## LOC100282429 Putative voltage-gated potassium channel subunit beta, Zea mays [C4J2K0]

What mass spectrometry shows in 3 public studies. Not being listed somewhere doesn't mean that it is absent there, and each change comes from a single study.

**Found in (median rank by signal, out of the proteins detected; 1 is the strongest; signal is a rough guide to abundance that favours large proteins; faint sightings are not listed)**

- root: no. 1100 of 5200 (1 study)
- root (Zea mays with Herbaspirillum seropedicae): no. 640 of 1000 (1 study)

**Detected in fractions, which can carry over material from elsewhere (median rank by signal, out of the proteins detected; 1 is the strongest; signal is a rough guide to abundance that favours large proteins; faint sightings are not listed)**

- leaf, depleted of abundant proteins: no. 520 of 2100 (1 study)